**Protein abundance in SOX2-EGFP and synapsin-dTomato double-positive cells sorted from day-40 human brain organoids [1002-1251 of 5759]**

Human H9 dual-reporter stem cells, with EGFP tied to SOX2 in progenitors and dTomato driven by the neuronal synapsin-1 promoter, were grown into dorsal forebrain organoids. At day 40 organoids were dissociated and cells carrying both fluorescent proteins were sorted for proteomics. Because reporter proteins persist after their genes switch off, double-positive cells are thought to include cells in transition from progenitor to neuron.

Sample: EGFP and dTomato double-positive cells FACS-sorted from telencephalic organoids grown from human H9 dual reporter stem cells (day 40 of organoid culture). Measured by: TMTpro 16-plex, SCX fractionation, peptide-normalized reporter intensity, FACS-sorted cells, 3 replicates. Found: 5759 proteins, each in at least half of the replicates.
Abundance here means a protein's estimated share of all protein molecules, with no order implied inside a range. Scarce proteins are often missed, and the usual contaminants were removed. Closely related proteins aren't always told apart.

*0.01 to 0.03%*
  ACAA2, 3-ketoacyl-CoA thiolase, mitochondrial
  ACADM, Medium-chain specific acyl-CoA dehydrogenase, mitochondrial
  ACO1, Cytoplasmic aconitate hydratase
  ACSL3, Fatty acid CoA ligase Acsl3
  ACSL4, Long-chain-fatty-acid--CoA ligase 4
  ACTL6B, Actin-like protein 6B
  ADK, Adenosine kinase
  ADRM1, Proteasomal ubiquitin receptor ADRM1
  AIP, AH receptor-interacting protein
  ARF4, ADP-ribosylation factor 4
  ARL2, ADP-ribosylation factor-like protein 2
  ARPC5L, Actin-related protein 2/3 complex subunit 5-like protein
  ASH2L, Set1/Ash2 histone methyltransferase complex subunit ASH2
  ASRGL1, Isoaspartyl peptidase/L-asparaginase
  ATL1, Atlastin-1
  ATP1B3, Sodium/potassium-transporting ATPase subunit beta-3
  ATP6V0D1, V-type proton ATPase subunit d 1
  ATP6V1B2, V-type proton ATPase subunit B, brain isoform
  ATP6V1C1, V-type proton ATPase subunit C 1
  ATP6V1H, V-type proton ATPase subunit H
  ATXN2L, Ataxin-2-like protein
  ATXN7L3B, Ataxin-7-like protein 3B
  BCL7A, B-cell CLL/lymphoma 7 protein family member A
  BLVRA, Biliverdin reductase A
  BRD3, Bromodomain-containing protein 3
  BTF3, Transcription factor BTF3
  BZW2, eIF5-mimic protein 1
  C12orf57, Protein C10
  C19orf53, Leydig cell tumor 10 kDa protein homolog
  CARM1, Histone-arginine methyltransferase CARM1
  CCAR1, Cell division cycle and apoptosis regulator protein 1
  CCDC12, Coiled-coil domain-containing protein 12
  CCDC47, PAT complex subunit CCDC47
  CD99, CD99 antigen
  CDK2AP1, Cyclin-dependent kinase 2-associated protein 1
  CDK5, Cyclin-dependent kinase 5
  CEND1, Cell cycle exit and neuronal differentiation protein 1
  CEP170, Centrosomal protein of 170 kDa
  CGGBP1, CGG triplet repeat-binding protein 1
  CHAMP1, Chromosome alignment-maintaining phosphoprotein 1
  CHORDC1, Cysteine and histidine-rich domain-containing protein 1
  CHP1, Calcineurin B homologous protein 1
  CMC2, COX assembly mitochondrial protein 2 homolog
  CNBP, CCHC-type zinc finger nucleic acid binding protein
  CNPY2, Protein canopy homolog 2
  COPA, Coatomer subunit alpha
  COPS2, COP9 signalosome complex subunit 2
  COPS4, COP9 signalosome complex subunit 4
  COPS5, COP9 signalosome complex subunit 5
  COPS8, COP9 signalosome complex subunit 8
  CRK, Adapter molecule crk
  CSRP2, Cysteine and glycine-rich protein 2
  CTBP2, C-terminal-binding protein 2
  CTPS1, CTP synthase 1
  CTSB, Cathepsin B
  CYC1, Cytochrome c1, heme protein, mitochondrial
  DCK, Deoxycytidine kinase
  DCTN4, Dynactin subunit 4
  DCTN5, Dynactin subunit 5
  DDAH1, N(G),N(G)-dimethylarginine dimethylaminohydrolase 1
  DDX46, Probable ATP-dependent RNA helicase DDX46
  DECR1, 2,4-dienoyl-CoA reductase [(3E)-enoyl-CoA-producing], mitochondrial
  DENR, Density-regulated protein
  DKC1, H/ACA ribonucleoprotein complex subunit DKC1
  DNAJB6, DnaJ homolog subfamily B member 6
  EBNA1BP2, Probable rRNA-processing protein EBP2
  EEF1E1, Eukaryotic translation elongation factor 1 epsilon-1
  EFHD2, EF-hand domain-containing protein D2
  EIF3D, Eukaryotic translation initiation factor 3 subunit D
  EIF3G, Eukaryotic translation initiation factor 3 subunit G
  EIF3K, Eukaryotic translation initiation factor 3 subunit K
  EIF4G1, Eukaryotic translation initiation factor 4 gamma 1
  EIF5A, Eukaryotic translation initiation factor 5A-1
  EIF5B, Eukaryotic translation initiation factor 5B
  EMD, Emerin
  ENOPH1, Enolase-phosphatase E1
  FADS2, Acyl-CoA 6-desaturase
  FAHD1, Oxaloacetate tautomerase FAHD1, mitochondrial
  FAM98B, Protein FAM98B
  FARSA, Phenylalanine--tRNA ligase alpha subunit
  FMC1, Protein FMC1 homolog
  FN3K, Fructosamine-3-kinase
  FTL, Ferritin light chain
  FTO, Alpha-ketoglutarate-dependent dioxygenase FTO
  FYTTD1, UAP56-interacting factor
  G6PD, Glucose-6-phosphate 1-dehydrogenase
  GABARAPL2, Gamma-aminobutyric acid receptor-associated protein-like 2
  GCA, Grancalcin
  GET3, ATPase GET3
  GLRX5, Glutaredoxin-related protein 5, mitochondrial
  GLUL, Glutamine synthetase
  GNAO1, Guanine nucleotide-binding protein G(o) subunit alpha
  GNAS, Guanine nucleotide-binding protein G(s) subunit alpha isoforms XLas
  GNPDA1, Glucosamine-6-phosphate deaminase 1
  GOT1, Aspartate aminotransferase, cytoplasmic
  GRHPR, Glyoxylate reductase/hydroxypyruvate reductase
  GSK3B, Glycogen synthase kinase-3 beta
  GTF2A1, Transcription initiation factor IIA subunit 1
  HAT1, Histone acetyltransferase type B catalytic subunit
  HNRNPLL, Heterogeneous nuclear ribonucleoprotein L-like
  HPF1, Histone PARylation factor 1
  HSPBP1, Hsp70-binding protein 1
  ILKAP, Integrin-linked kinase-associated serine/threonine phosphatase 2C
  ISYNA1, Inositol-3-phosphate synthase 1
  ITPA, Inosine triphosphate pyrophosphatase
  KLC2, Kinesin light chain 2
  KPNA3, Importin subunit alpha-4
  KTN1, Kinectin
  LARS1, Leucine--tRNA ligase, cytoplasmic
  LCMT1, Leucine carboxyl methyltransferase 1
  LGALS1, Galectin-1
  LRPAP1, Alpha-2-macroglobulin receptor-associated protein
  LRPPRC, Leucine-rich PPR motif-containing protein, mitochondrial
  LSM14A, Protein LSM14 homolog A
  LSM6, U6 snRNA-associated Sm-like protein LSm6
  LSM8, U6 snRNA-associated Sm-like protein LSm8
  LYPLA2, Acyl-protein thioesterase 2
  MAP7D1, MAP7 domain-containing protein 1
  MARS1, Methionine--tRNA ligase, cytoplasmic
  MCM2, DNA replication licensing factor MCM2
  MCM5, DNA replication licensing factor MCM5
  MCM6, DNA replication licensing factor MCM6
  MCM7, DNA replication licensing factor MCM7
  ME2, NAD-dependent malic enzyme, mitochondrial
  MFAP1, Microfibrillar-associated protein 1
  MLEC, Malectin
  MRPL41, Large ribosomal subunit protein mL41
  MRPS17, Small ribosomal subunit protein uS17m
  MRTO4, mRNA turnover protein 4 homolog
  MSI1, RNA-binding protein Musashi homolog 1
  MTA2, Metastasis-associated protein MTA2
  MTHFD1, C-1-tetrahydrofolate synthase, cytoplasmic
  MXRA7, Matrix-remodeling-associated protein 7
  MYCBP, c-Myc-binding protein
  NAA10, N-alpha-acetyltransferase 10
  NAA50, N-alpha-acetyltransferase 50
  NANS, N-acetylneuraminate-9-phosphate synthase
  NAP1L5, Nucleosome assembly protein 1-like 5
  NAPG, Gamma-soluble NSF attachment protein
  NCAM1, Neural cell adhesion molecule 1
  NCBP1, Nuclear cap-binding protein subunit 1
  NDUFA11, NADH dehydrogenase [ubiquinone] 1 alpha subcomplex subunit 11
  NDUFA6, NADH dehydrogenase [ubiquinone] 1 alpha subcomplex subunit 6
  NDUFB3, NADH dehydrogenase [ubiquinone] 1 beta subcomplex subunit 3
  NDUFB9, NADH dehydrogenase [ubiquinone] 1 beta subcomplex subunit 9
  NDUFC2, NADH dehydrogenase [ubiquinone] 1 subunit C2
  NDUFS1, NADH-ubiquinone oxidoreductase 75 kDa subunit, mitochondrial
  NEDD4L, E3 ubiquitin-protein ligase NEDD4-like
  NES, Nestin
  NFYB, Nuclear transcription factor Y subunit beta
  NUCB1, Nucleobindin-1
  OAT, Ornithine aminotransferase, mitochondrial
  OPA1, Dynamin-like GTPase OPA1, mitochondrial
  OXCT1, Succinyl-CoA:3-ketoacid coenzyme A transferase 1, mitochondrial
  PAM16, Mitochondrial import inner membrane translocase subunit TIM16
  PAPSS1, Bifunctional 3'-phosphoadenosine 5'-phosphosulfate synthase 1
  PBDC1, Protein PBDC1
  PCBD1, Pterin-4-alpha-carbinolamine dehydratase
  PCYOX1, Prenylcysteine oxidase 1
  PDCD6IP, Programmed cell death 6-interacting protein
  PEPD, Xaa-Pro dipeptidase
  PFDN5, Prefoldin subunit 5
  PFKL, ATP-dependent 6-phosphofructokinase, liver type
  PLIN3, Perilipin-3
  PNP, Purine nucleoside phosphorylase
  POGZ, Pogo transposable element with ZNF domain
  POLDIP3, Polymerase delta-interacting protein 3
  POLR2B, DNA-directed RNA polymerase II subunit RPB2
  POLR2J, DNA-directed RNA polymerase II subunit RPB11-a
  POLR2L, DNA-directed RNA polymerases I, II, and III subunit RPABC5
  PPM1A, Protein phosphatase 1A
  PPP1CB, Serine/threonine-protein phosphatase PP1-beta catalytic subunit
  PPP1R2, Protein phosphatase inhibitor 2
  PPP1R7, Protein phosphatase 1 regulatory subunit 7
  PPP6C, Serine/threonine-protein phosphatase 6 catalytic subunit
  PREP, Prolyl endopeptidase
  PRKACA, cAMP-dependent protein kinase catalytic subunit alpha
  PRPF3, U4/U6 small nuclear ribonucleoprotein Prp3
  PRPF38A, Pre-mRNA-splicing factor 38A
  PRPSAP2, Phosphoribosyl pyrophosphate synthase-associated protein 2
  PSMD8, 26S proteasome non-ATPase regulatory subunit 8
  PSME2, Proteasome activator complex subunit 2
  PTPN1, Tyrosine-protein phosphatase non-receptor type 1
  PTPN11, Tyrosine-protein phosphatase non-receptor type 11
  PURA, Transcriptional activator protein Pur-alpha
  PYM1, Partner of Y14 and mago
  QARS1, Glutamine--tRNA ligase
  QKI, KH domain-containing RNA-binding protein QKI
  RAB1B, Ras-related protein Rab-1B
  RAB21, Ras-related protein Rab-21
  RAB35, Ras-related protein Rab-35
  RAB5C, Ras-related protein Rab-5C
  RALYL, RNA-binding Raly-like protein
  RBM17, Splicing factor 45
  RBM26, RNA-binding protein 26
  RIDA, 2-iminobutanoate/2-iminopropanoate deaminase
  RNPEP, Aminopeptidase B
  RPN2, Dolichyl-diphosphooligosaccharide--protein glycosyltransferase subunit 2
  RPRD1A, Regulation of nuclear pre-mRNA domain-containing protein 1A
  RPRD1B, Regulation of nuclear pre-mRNA domain-containing protein 1B
  RTF1, RNA polymerase-associated protein RTF1 homolog
  RTN1, Reticulon-1
  SCD5, Stearoyl-CoA desaturase 5
  SCP2, Sterol carrier protein 2
  SDHA, Succinate dehydrogenase [ubiquinone] flavoprotein subunit, mitochondrial
  SDHB, Succinate dehydrogenase [ubiquinone] iron-sulfur subunit, mitochondrial
  SEPTIN11, Septin-11
  SEPTIN9, Septin-9
  SHTN1, Shootin-1
  SLC25A22, Mitochondrial glutamate carrier 1
  SMIM20, Small integral membrane protein 20
  SMNDC1, Survival of motor neuron-related-splicing factor 30
  SNX2, Sorting nexin-2
  SNX6, Sorting nexin-6
  SORD, Sorbitol dehydrogenase
  SPAG7, Sperm-associated antigen 7
  SPCS2, Signal peptidase complex subunit 2
  SPTBN1, Spectrin beta chain, non-erythrocytic 1
  SRP54, Signal recognition particle subunit SRP54
  SRSF6, Serine/arginine-rich splicing factor 6
  SS18L1, Calcium-responsive transactivator
  TCOF1, Treacle protein
  TECR, Very-long-chain enoyl-CoA reductase
  TERF2, Telomeric repeat-binding factor 2
  TIMM50, Mitochondrial import inner membrane translocase subunit TIM50
  TNPO1, Transportin-1
  TOMM20, Mitochondrial import receptor subunit TOM20 homolog
  TOMM22, Mitochondrial import receptor subunit TOM22 homolog
  TOMM40, Mitochondrial import receptor subunit TOM40 homolog
  TOMM70, Mitochondrial import receptor subunit TOM70
  TPM4, Tropomyosin alpha-4 chain
  TRAP1, Heat shock protein 75 kDa, mitochondrial
  TXLNA, Alpha-taxilin
  TXNDC12, Thioredoxin domain-containing protein 12
  TXNDC5, Thioredoxin domain-containing protein 5
  UBE2H, Ubiquitin-conjugating enzyme E2 H
  UROD, Uroporphyrinogen decarboxylase
  VARS1, Valine--tRNA ligase
  VAT1L, Synaptic vesicle membrane protein VAT-1 homolog-like
  VPS26B, Vacuolar protein sorting-associated protein 26B
  VRK1, Serine/threonine-protein kinase VRK1
  WARS1, Tryptophan--tRNA ligase, cytoplasmic
  WBP11, WW domain-binding protein 11
  WDR18, WD repeat-containing protein 18
  XRCC1, DNA repair protein XRCC1
  XRN2, 5'-3' exoribonuclease 2
  YLPM1, YLP motif-containing protein 1
  YTHDF2, YTH domain-containing family protein 2
  ZC2HC1A, Zinc finger C2HC domain-containing protein 1A
  ZNF326, DBIRD complex subunit ZNF326